**PC O-16:0_22:6**

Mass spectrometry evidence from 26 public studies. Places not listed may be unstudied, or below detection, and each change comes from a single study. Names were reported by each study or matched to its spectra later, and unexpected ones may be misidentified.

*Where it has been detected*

- blood plasma (Homo sapiens)  4 studies
- heart (Mus musculus)  3 studies
- blood plasma (Mus musculus)  3 studies
- MIA PaCa-2 cells (Homo sapiens)  2 studies
- liver (Mus musculus)  2 studies
- skeletal muscle (Danio rerio)  1 study
- HEK293 cells (Homo sapiens)  1 study
- dedifferentiated liposarcoma cells (Homo sapiens)  1 study
- blood (Homo sapiens)  1 study
- A549 cells (Homo sapiens)  1 study
- A549 cells (Homo sapiens with Rickettsia parkeri)  1 study
- PANC-1 cells (Homo sapiens)  1 study
- HT-1080 cells (Homo sapiens)  1 study
- C2C12 cells (Mus musculus)  1 study
- brown adipose tissue (Mus musculus)  1 study
- ear skin (Mus musculus)  1 study
- kidney (Mus musculus)  1 study
- skeletal muscle (Mus musculus)  1 study
- small intestine (Mus musculus)  1 study
- testis (Mus musculus)  1 study
- white adipose tissue (Mus musculus)  1 study
- embryonic fibroblasts (Mus musculus)  1 study
- blood serum (Mus musculus)  1 study
- heart ventricle (Mus musculus)  1 study
- brain (Mus musculus)  1 study
- blood serum (Rattus norvegicus)  1 study
- optic tectum (Xenopus laevis)  1 study

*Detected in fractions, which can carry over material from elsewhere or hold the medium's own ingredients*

- skeletal muscle, mitochondria (Homo sapiens)  1 study
- heart, mitochondria (Mus musculus)  1 study
- skeletal muscle, mitochondria (Mus musculus)  1 study
- kidney cortex, mitochondria (Rattus norvegicus)  1 study

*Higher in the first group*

- adipose tissue of wild-caught male Mozambique tilapia from Loskop Dam | pansteatitis vs healthy, in males | 2.4× (n=9)
- blood plasma of 26-week-old female mice | alkylglycerol diet vs standard chow, in dilated cardiomyopathy | 6× (n=7)
- blood plasma of 26-week-old female mice | alkylglycerol diet vs standard chow, in non-transgenic mice | 7.8× (n=11)
- blood plasma of 26-week-old male mice | alkylglycerol diet vs standard chow, in dilated cardiomyopathy | 4.5× (n=8)
- ventricles of 26-week-old female mice | alkylglycerol diet vs standard chow, in dilated cardiomyopathy | 2.4× (n=7)
- ventricles of 26-week-old female mice | alkylglycerol diet vs standard chow, in non-transgenic mice | 3.2× (n=11)
- ventricles of 26-week-old male mice | alkylglycerol diet vs standard chow, in dilated cardiomyopathy | 2.2× (n=8)
- ventricles of 26-week-old male mice | alkylglycerol diet vs standard chow, in non-transgenic mice | 2.9× (n=7)

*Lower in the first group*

- blood plasma from people | Wilson disease vs healthy | 2.8× (n=15)
- blood plasma of adult male FVB/NJ mice | streptozotocin-induced diabetes (16 weeks) vs non-diabetic vehicle | 1.6× (n=6)
- hearts (ventricles) of adult male FVB/N mice | swim training (4 weeks) vs non-swimming | 1.6× (n=6)
- ventricles of 26-week-old female mice | dilated cardiomyopathy vs non-transgenic, both on standard chow | 1.9× (n=8)
- ventricles of 26-week-old male mice | dilated cardiomyopathy vs non-transgenic, both on standard chow | 1.9× (n=7)
- ventricles of approximately 20-week-old female FVB/N mice | dnPI3K transgene (homozygous) vs non-transgenic, females | 1.8× (n=11)